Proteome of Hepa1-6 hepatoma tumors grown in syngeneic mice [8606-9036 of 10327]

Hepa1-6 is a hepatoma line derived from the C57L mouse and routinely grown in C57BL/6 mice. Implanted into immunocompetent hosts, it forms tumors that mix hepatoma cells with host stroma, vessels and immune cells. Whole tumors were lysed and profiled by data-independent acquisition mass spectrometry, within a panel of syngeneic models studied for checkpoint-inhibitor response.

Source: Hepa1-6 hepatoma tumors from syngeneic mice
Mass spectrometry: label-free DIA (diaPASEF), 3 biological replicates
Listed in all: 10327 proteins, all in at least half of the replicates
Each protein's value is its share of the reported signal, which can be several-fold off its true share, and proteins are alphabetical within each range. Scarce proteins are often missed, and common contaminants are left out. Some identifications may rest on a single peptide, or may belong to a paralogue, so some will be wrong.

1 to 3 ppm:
gene	protein
Abcc10	ATP-binding cassette sub-family C member 10
Acss3	Acyl-CoA synthetase short-chain family member 3, mitochondrial
Acvrl1	Activin receptor type-1-like
Adam8	Disintegrin and metalloproteinase domain-containing protein 8
Adamts1	A disintegrin and metalloproteinase with thrombospondin motifs 1
Adamts12	A disintegrin and metalloproteinase with thrombospondin motifs 12
Adamts4	A disintegrin and metalloproteinase with thrombospondin motifs 4
Adamtsl4	ADAMTS-like protein 4
Adcy7	Adenylate cyclase type 7
Ago3	Protein argonaute-3
Airim	AFG2-interacting ribosome maturation factor
Alkbh8	tRNA (carboxymethyluridine(34)-5-O)-methyltransferase ALKBH8
Amd2/Amd1	S-adenosylmethionine decarboxylase proenzyme 2
Ankrd2	Ankyrin repeat domain-containing protein 2
Ano9	Anoctamin-9
Ap3b2	AP-3 complex subunit beta-2
Apc	Adenomatous polyposis coli protein
Arel1	Apoptosis-resistant E3 ubiquitin protein ligase 1
Arhgap31	Rho GTPase-activating protein 31
Arhgap32	Rho GTPase-activating protein 32
Arid3a	AT-rich interactive domain-containing protein 3A
Arid5a	AT-rich interactive domain-containing protein 5A
Arl13b	ADP-ribosylation factor-like protein 13B
Arl5b	ADP-ribosylation factor-like protein 5B
Armc7	Armadillo repeat-containing protein 7
Armc9	LisH domain-containing protein ARMC9
Arv1	Protein ARV1
Asb7	Ankyrin repeat and SOCS box protein 7
Atad5	ATPase family AAA domain-containing protein 5
Atf6b	Cyclic AMP-dependent transcription factor ATF-6 beta
Axin2	Axin-2
Bace1	Beta-secretase 1
Bbs10	BBSome complex assembly protein BBS10
Bcl6	B-cell lymphoma 6 protein homolog
Bfar	Bifunctional apoptosis regulator
Blzf1	Golgin-45
Bmp8b	Bone morphogenetic protein 8B
Brip1	Fanconi anemia group J protein homolog
Btnl9	Butyrophilin-like protein 9
C1qtnf1	Complement C1q tumor necrosis factor-related protein 1
Caap1	Caspase activity and apoptosis inhibitor 1
Cables2	CDK5 and ABL1 enzyme substrate 2
Camkk1	Calcium/calmodulin-dependent protein kinase kinase 1
Card11	Caspase recruitment domain-containing protein 11
Cbx2	Chromobox protein homolog 2
Cbx4	E3 SUMO-protein ligase CBX4
Cbx6	Chromobox protein homolog 6
Ccbe1	Collagen and calcium-binding EGF domain-containing protein 1
Ccdc85c	Coiled-coil domain-containing protein 85C
Ccne1	G1/S-specific cyclin-E1
Cd209d	CD209 antigen-like protein D
Cd22	B-cell receptor CD22
Cd244	Natural killer cell receptor 2B4
Cdc42ep2	Cdc42 effector protein 2
Cdca7	Cell division cycle-associated protein 7
Cdh1	Cadherin-1
Cdh23	Cadherin-23
Cdr2	Cerebellar degeneration-related protein 2
Cdt1	DNA replication factor Cdt1
Ceacam2	Cell adhesion molecule CEACAM2
Cenpx	Centromere protein X
Cep20	Centrosomal protein 20
Cep68	Centrosomal protein of 68 kDa
Cep76	Centrosomal protein of 76 kDa
Cep97	Centrosomal protein of 97 kDa
Cercam	Inactive glycosyltransferase 25 family member 3
Cfp	Properdin
Chchd7	Coiled-coil-helix-coiled-coil-helix domain-containing protein 7
Chdh	Choline dehydrogenase, mitochondrial
Chst11	Carbohydrate sulfotransferase 11
Ckap2l	Cytoskeleton-associated protein 2-like
Clec1a	C-type lectin domain family 1 member A
Cmah	Cytidine monophosphate-N-acetylneuraminic acid hydroxylase
Col28a1	Collagen alpha-1(XXVIII) chain
Col2a1	Collagen alpha-1(II) chain
Cox17	Cytochrome c oxidase copper chaperone
Cox18	Cytochrome c oxidase assembly protein COX18, mitochondrial
Cox6a2	Cytochrome c oxidase subunit 6A2, mitochondrial
Cradd	Death domain-containing protein CRADD
Creb3l2	Cyclic AMP-responsive element-binding protein 3-like protein 2
Crebrf	CREB3 regulatory factor
Cript	Cysteine-rich PDZ-binding protein
Crispld2	Cysteine-rich secretory protein LCCL domain-containing 2
Crlf2	Cytokine receptor-like factor 2
Cth	Cystathionine gamma-lyase
Cyb5d2	Neuferricin
Cyp39a1	24-hydroxycholesterol 7-alpha-hydroxylase
Dap	Death-associated protein 1
Dbndd2	Dysbindin domain-containing protein 2
Dennd1c	DENN domain-containing protein 1C
Dffb	DNA fragmentation factor subunit beta
Dna2	DNA replication ATP-dependent helicase/nuclease DNA2
Dnm3	Dynamin-3
Dram1	DNA damage-regulated autophagy modulator protein 1
Dscaml1	Cell adhesion molecule DSCAML1
Dus4l	tRNA-dihydrouridine(20a/20b) synthase [NAD(P)+]-like
Dusp23	Dual specificity protein phosphatase 23
E2f3	Transcription factor E2F3
Eapp	E2F-associated phosphoprotein
Efna1	Ephrin-A1
Egr2	E3 SUMO-protein ligase EGR2
Elk4	ETS domain-containing protein Elk-4
Eola1	Protein EOLA1
Ern1	Serine/threonine-protein kinase/endoribonuclease IRE1
Espl1	Separin
Etfrf1	Electron transfer flavoprotein regulatory factor 1
F7	Coagulation factor VII
Fam168b	Myelin-associated neurite-outgrowth inhibitor
Fam174a	Membrane protein FAM174A
Fam193a	Protein FAM193A
Fam193b	Protein FAM193B
Fanca	Fanconi anemia group A protein homolog
Fbh1	F-box DNA helicase 1
Fbxo33	F-box only protein 33
Fcho1	F-BAR domain only protein 1
Fchsd1	F-BAR and double SH3 domains protein 1
Fem1c	Protein fem-1 homolog C
Fgf2	Fibroblast growth factor 2
Fgfr1	Fibroblast growth factor receptor 1
Fgfr4	Fibroblast growth factor receptor 4
Fhl5	Four and a half LIM domains protein 5
Firrm	FIGNL1-interacting regulator of recombination and mitosis
Fli1	Friend leukemia integration 1 transcription factor
Flvcr2	Choline/ethanolamine transporter FLVCR2
Fosb	Protein FosB
Foxq1	Forkhead box protein Q1
Fpgt	Fucose-1-phosphate guanylyltransferase
Frmd6	FERM domain-containing protein 6
Frs2	Fibroblast growth factor receptor substrate 2
Fstl3	Follistatin-related protein 3
Fundc1	FUN14 domain-containing protein 1
Fyb1	FYN-binding protein 1
Fzd6	Frizzled-6
Gcnt1	Beta-1,3-galactosyl-O-glycosyl-glycoprotein beta-1,6-N-acetylglucosaminyltransferase
Gdf3	Growth/differentiation factor 3
Gmcl1	Germ cell-less protein-like 1
Gmeb1	Glucocorticoid modulatory element-binding protein 1
Gmnn	Geminin
Gng11	Guanine nucleotide-binding protein G(I)/G(S)/G(O) subunit gamma-11
Golt1a	Vesicle transport protein GOT1A
Gp9	Platelet glycoprotein IX
Gpbp1l1	Vasculin-like protein 1
Gpnmb	Transmembrane glycoprotein NMB
Gpr176	G-protein coupled receptor 176
Gse1	Genetic suppressor element 1
Gstk1	Glutathione S-transferase kappa 1
Gstt3	Glutathione S-transferase theta-3
Gtpbp10	GTP-binding protein 10
Gtpbp6	Putative GTP-binding protein 6
Gtse1	G2 and S phase-expressed protein 1
Gzmc	Granzyme C
Gzme	Granzyme E
Gzmg	Granzyme G
H2bc21	Histone H2B type 2-E
H60b	Histocompatibility antigen 60b
Haghl	Hydroxyacylglutathione hydrolase-like protein
Hcar2	Hydroxycarboxylic acid receptor 2
Hdac5	Histone deacetylase 5
Hdgfl3	Hepatoma-derived growth factor-related protein 3
Herpud2	Homocysteine-responsive endoplasmic reticulum-resident ubiquitin-like domain member 2 protein
Hif1a	Hypoxia-inducible factor 1-alpha
Hivep2	Transcription factor HIVEP2
Hmgn5	High mobility group nucleosome-binding domain-containing protein 5
Hnf4a	Hepatocyte nuclear factor 4-alpha
Hoga1	4-hydroxy-2-oxoglutarate aldolase, mitochondrial
Hopx	Homeodomain-only protein
Hpse	Heparanase
Htra3	Serine protease HTRA3
Hykk	Hydroxylysine kinase
Idnk	Probable gluconokinase
Ifi44	Interferon-induced protein 44
Ift56	Intraflagellar transport protein 56
Igsf6	Immunoglobulin superfamily member 6
Ikzf3	Zinc finger protein Aiolos
Ikzf5	Zinc finger protein Pegasus
Il17ra	Interleukin-17 receptor A
Ino80d	INO80 complex subunit D
Irs2	Insulin receptor substrate 2
Isoc2b	Isochorismatase domain-containing protein 2B
Itpripl1	Inositol 1,4,5-trisphosphate receptor-interacting protein-like 1
Jam3	Junctional adhesion molecule C
Jcad	Junctional cadherin 5-associated protein
Kat2b	Histone acetyltransferase KAT2B
Kctd21	BTB/POZ domain-containing protein KCTD21
Kctd3	BTB/POZ domain-containing protein KCTD3
Kiaa0513	Uncharacterized protein KIAA0513
Kiaa1549	UPF0606 protein KIAA1549
Kif14	Kinesin-like protein KIF14
Kif18b	Kinesin-like protein KIF18B
Kif26b	Kinesin-like protein KIF26B
Klf16	Krueppel-like factor 16
Klhl12	Kelch-like protein 12
Klhl24	Kelch-like protein 24
Layn	Layilin
Lgals4	Galectin-4
Lgr5	Leucine-rich repeat-containing G-protein coupled receptor 5
Lkaaear1	Protein LKAAEAR1
Lpar5	Lysophosphatidic acid receptor 5
Lpin3	Phosphatidate phosphatase LPIN3
Lrig2	Leucine-rich repeats and immunoglobulin-like domains protein 2
Lrp8	Low-density lipoprotein receptor-related protein 8
Lrrc25	Leucine-rich repeat-containing protein 25
Lrrc32	Transforming growth factor beta activator LRRC32
Lrrc8e	Volume-regulated anion channel subunit LRRC8E
Ltbp1	Latent-transforming growth factor beta-binding protein 1
Ly6d	Lymphocyte antigen 6D
Lyset	Lysosomal enzyme trafficking factor
Mamdc2	MAM domain-containing protein 2
Map3k11	Mitogen-activated protein kinase kinase kinase 11
Mapt	Microtubule-associated protein tau
Mast3	Microtubule-associated serine/threonine-protein kinase 3
Mastl	Serine/threonine-protein kinase greatwall
Mbip	MAP3K12-binding inhibitory protein 1
Mcoln1	Mucolipin-1
Mcph1	Microcephalin
Med29	Mediator of RNA polymerase II transcription subunit 29
Meis1	Homeobox protein Meis1
Mettl25	Probable methyltransferase-like protein 25
Mfsd11	UNC93-like protein MFSD11
Mfsd14b	Hippocampus abundant transcript-like protein 1
Mgat3	Beta-1,4-mannosyl-glycoprotein 4-beta-N-acetylglucosaminyltransferase
Mical3	[F-actin]-monooxygenase MICAL3
Micos10	MICOS complex subunit Mic10
Mis18a	Protein Mis18-alpha
Mitf	Microphthalmia-associated transcription factor
Mlph	Melanophilin
Mlxip	MLX-interacting protein
Mospd3	Motile sperm domain-containing protein 3
Ms4a6b	Membrane-spanning 4-domains subfamily A member 6B
Msln	Mesothelin
Mterf2	Transcription termination factor 2, mitochondrial
Mthfr	Methylenetetrahydrofolate reductase (NADPH)
Myc	Myc proto-oncogene protein
Mysm1	Deubiquitinase MYSM1
Myzap	Myocardial zonula adherens protein
Naa80	N-alpha-acetyltransferase 80
Nat9	Alpha/beta-tubulin-N-acetyltransferase 9
Nckap5l	Nck-associated protein 5-like
Ndor1	NADPH-dependent diflavin oxidoreductase 1
Nexn	Nexilin
Nfil3	Nuclear factor interleukin-3-regulated protein
Ngfr	Tumor necrosis factor receptor superfamily member 16
Nlrc4	NLR family CARD domain-containing protein 4
Nmrk1	Nicotinamide riboside kinase 1
Nsun7	Putative methyltransferase NSUN7
Nudt18	8-oxo-dGDP phosphatase NUDT18
Nudt7	Peroxisomal coenzyme A diphosphatase NUDT7
Nus1	Dehydrodolichyl diphosphate synthase complex subunit Nus1
Olfml2a	Olfactomedin-like protein 2A
Ophn1	Oligophrenin-1
Osbpl6	Oxysterol-binding protein-related protein 6
Oscp1	Protein OSCP1
P0C913	Overexpressed in colon carcinoma 1 protein homolog
P2ry12	P2Y purinoceptor 12
Pacsin1	Protein kinase C and casein kinase substrate in neurons protein 1
Paip2b	Polyadenylate-binding protein-interacting protein 2B
Papolg	Poly(A) polymerase gamma
Parp16	Protein mono-ADP-ribosyltransferase PARP16
Pcdh12	Protocadherin-12
Pcdh19	Protocadherin-19
Pcgf1	Polycomb group RING finger protein 1
Pcgf6	Polycomb group RING finger protein 6
Pde3b	cGMP-inhibited 3',5'-cyclic phosphodiesterase 3B
Pde4d	3',5'-cyclic-AMP phosphodiesterase 4D
Pde8a	High affinity cAMP-specific and IBMX-insensitive 3',5'-cyclic phosphodiesterase 8A
Pear1	Platelet endothelial aggregation receptor 1
Pex7	Peroxisomal targeting signal 2 receptor
Phf21a	PHD finger protein 21A
Phkg1	Phosphorylase b kinase gamma catalytic chain, skeletal muscle/heart isoform
Phospho1	Phosphoethanolamine/phosphocholine phosphatase
Pid1	PTB-containing, cubilin and LRP1-interacting protein
Pigm	GPI alpha-1,4-mannosyltransferase I, catalytic subunit
Pja2	E3 ubiquitin-protein ligase Praja-2
Plce1	1-phosphatidylinositol 4,5-bisphosphate phosphodiesterase epsilon-1
Plekhb2	Pleckstrin homology domain-containing family B member 2
Plekhg2	Pleckstrin homology domain-containing family G member 2
Plekhh1	Pleckstrin homology domain-containing family H member 1
Plekhn1	Probable pleckstrin homology domain-containing family N member 1
Plekho1	Pleckstrin homology domain-containing family O member 1
Plscr4	Phospholipid scramblase 4
Pnpla7	Patatin-like phospholipase domain-containing protein 7
Poc1a	POC1 centriolar protein homolog A
Polr1h	DNA-directed RNA polymerase I subunit RPA12
Pomk	Protein O-mannose kinase
Pomt1	Protein O-mannosyl-transferase 1
Porcn	Protein-serine O-palmitoleoyltransferase porcupine
Ppip5k1	Inositol hexakisphosphate and diphosphoinositol-pentakisphosphate kinase 1
Ppm1k	Protein phosphatase Mn(2+)-dependent 1K
Ppp2r3c	Serine/threonine-protein phosphatase 2A regulatory subunit B'' subunit gamma
Prkar1b	cAMP-dependent protein kinase type I-beta regulatory subunit
Prkce	Protein kinase C epsilon type
Prpf40b	Pre-mRNA-processing factor 40 homolog B
Prxl2c	Peroxiredoxin-like 2C
Pstk	L-seryl-tRNA(Sec) kinase
Ptms	Parathymosin
Ptov1	Prostate tumor-overexpressed gene 1 protein homolog
Q08AU9	UPF0450 protein C17orf58 homolog
Q149G0	UPF0561 protein C2orf68 homolog
Rab19	Ras-related protein Rab-19
Rab3a	Ras-related protein Rab-3A
Rab6b	Ras-related protein Rab-6B
Rad51d	DNA repair protein RAD51 homolog 4
Ranbp6	Ran-binding protein 6
Rbl2	Retinoblastoma-like protein 2
Rbmy/Rbmyf9	RNA-binding motif protein, Y chromosome
Recql5	ATP-dependent DNA helicase Q5
Rexo1	RNA exonuclease 1 homolog
Rnf168	E3 ubiquitin-protein ligase RNF168
Rnf19a	E3 ubiquitin-protein ligase RNF19A
Rnf6	E3 ubiquitin-protein ligase RNF6
Rogdi	Protein rogdi homolog
Ropn1l	Ropporin-1-like protein
Ror1	Inactive tyrosine-protein kinase transmembrane receptor ROR1
rp9	Retinitis pigmentosa 9 protein homolog
Rtp4	Receptor-transporting protein 4
Rubcn	Run domain Beclin-1-interacting and cysteine-rich domain-containing protein
Rusc2	AP-4 complex accessory subunit RUSC2
Ryr2	Ryanodine receptor 2
Ryr3	Ryanodine receptor 3
S100pbp	S100P-binding protein
Saa2	Serum amyloid A-2 protein
Samtor	S-adenosylmethionine sensor upstream of mTORC1
Scara3	Scavenger receptor class A member 3
Sdc2	Syndecan-2
Sec22a	Vesicle-trafficking protein SEC22a
Sel1l3	Protein sel-1 homolog 3
Serpina3g	Serine protease inhibitor A3G
Sesn3	Sestrin-3
Sgms2	Phosphatidylcholine:ceramide cholinephosphotransferase 2
Sgo2a	Shugoshin 2A
Sh2d1a	SH2 domain-containing protein 1A
Sh3bp5	SH3 domain-binding protein 5
Sh3tc2	SH3 domain and tetratricopeptide repeat-containing protein 2
Shank3	SH3 and multiple ankyrin repeat domains protein 3
Shroom4	Protein Shroom4
Siglec5	Sialic acid-binding Ig-like lectin 5
Slc25a33	Solute carrier family 25 member 33
Slc25a34	Solute carrier family 25 member 34
Slc25a35	Solute carrier family 25 member 35
Slc25a44	Solute carrier family 25 member 44
Slc27a3	Long-chain fatty acid transport protein 3
Slc36a4	Neutral amino acid uniporter 4
Slc37a1	Glucose-6-phosphate exchanger SLC37A1
Slc39a3	Zinc transporter ZIP3
Slc52a2	Solute carrier family 52, riboflavin transporter, member 2
Slc5a6	Sodium-dependent multivitamin transporter
Smim14	Small integral membrane protein 14
Smyd4	Protein-lysine N-methyltransferase SMYD4
Snapc4	snRNA-activating protein complex subunit 4
Snx19	Sorting nexin-19
Sowahb	Ankyrin repeat domain-containing protein SOWAHB
Spc25	Kinetochore protein Spc25
Speg	Striated muscle-specific serine/threonine-protein kinase
Spire2	Protein spire homolog 2
Spon2	Spondin-2
Spry1	Protein sprouty homolog 1
Ss18	Protein SSXT
St6gal1	Beta-galactoside alpha-2,6-sialyltransferase 1
St6galnac4	Alpha-N-acetyl-neuraminyl-2,3-beta-galactosyl-1,3-N-acetyl-galactosaminide alpha-2,6-sialyltransferase
Stap1	Signal-transducing adaptor protein 1
Stbd1	Starch-binding domain-containing protein 1
Synpo2	Synaptopodin-2
Sytl2	Synaptotagmin-like protein 2
Szrd1	SUZ RNA-binding domain-containing
Tbc1d12	TBC1 domain family member 12
Tbc1d7	TBC1 domain family member 7
Tcaf2	TRPM8 channel-associated factor 2
Tcap	Telethonin
Tcf3	Transcription factor E2-alpha
Tec	Tyrosine-protein kinase Tec
Tmbim1	Protein lifeguard 3
Tmco3	Transmembrane and coiled-coil domain-containing protein 3
Tmem184a	Transmembrane protein 184A
Tmem208	Transmembrane protein 208
Tmem219	Insulin-like growth factor-binding protein 3 receptor
TMEM229B	Transmembrane protein 229B
Tmem237	Transmembrane protein 237
Tmem248	Transmembrane protein 248
Tmem260	Protein O-mannosyl-transferase TMEM260
Tmem268	Transmembrane protein 268
Tmem35a	Novel acetylcholine receptor chaperone
Tmem86a	Lysoplasmalogenase TMEM86A
Tmem88	Transmembrane protein 88
Tmprss2	Transmembrane protease serine 2
Tnfrsf23	Tumor necrosis factor receptor superfamily member 23
Tnfrsf26	Tumor necrosis factor receptor superfamily member 26
Tnik	Traf2 and NCK-interacting protein kinase
Tnip2	TNFAIP3-interacting protein 2
Tnks2	Poly [ADP-ribose] polymerase tankyrase-2
Togaram1	TOG array regulator of axonemal microtubules protein 1
Trpm7	Transient receptor potential cation channel subfamily M member 7
Trpt1	tRNA 2'-phosphotransferase 1
Tspan5	Tetraspanin-5
Tstd2	Thiosulfate sulfurtransferase/rhodanese-like domain-containing protein 2
Ttc21b	Tetratricopeptide repeat protein 21B
Ttc39a	Tetratricopeptide repeat protein 39A
Tulp4	Tubby-related protein 4
Tusc1	Tumor suppressor candidate gene 1 protein homolog
Tyr	Tyrosinase
Tyw3	tRNA wybutosine-synthesizing protein 3 homolog
Ube2w	Ubiquitin-conjugating enzyme E2 W
Uqcr11	Cytochrome b-c1 complex subunit 10
Usb1	U6 snRNA phosphodiesterase 1
Usp42	Ubiquitin carboxyl-terminal hydrolase 42
Uvssa	UV-stimulated scaffold protein A
Vsnl1/Hpcal4	Visinin-like protein 1
Wdr83os	PAT complex subunit Asterix
Wdr90	WD repeat-containing protein 90
Wee1	Wee1-like protein kinase
Wsb1	WD repeat and SOCS box-containing protein 1
Wwc1	Protein KIBRA
Yod1	Ubiquitin thioesterase OTU1
Zbtb1	Zinc finger and BTB domain-containing protein 1
Zbtb14	Zinc finger and BTB domain-containing protein 14
Zdhhc12	Palmitoyltransferase ZDHHC12
Zdhhc16	Palmitoyltransferase ZDHHC16
Zdhhc8	Palmitoyltransferase ZDHHC8
Zfp37	Zinc finger protein 37
Zmat5	Zinc finger matrin-type protein 5
Zmiz2	Zinc finger MIZ domain-containing protein 2
Znf219	Zinc finger protein 219
Znf335	Zinc finger protein 335
Znf382	Zinc finger protein 382
Znf428	Zinc finger protein 428
Znf467	Zinc finger protein 467
Znf496	Zinc finger protein 496
Znf569	Zinc finger protein 569
Znf703	Zinc finger protein 703
Znrf1	E3 ubiquitin-protein ligase ZNRF1
Zrsr2-ps1	U2 small nuclear ribonucleoprotein auxiliary factor 35 kDa subunit-related protein 2-like
Zswim6	Zinc finger SWIM domain-containing protein 6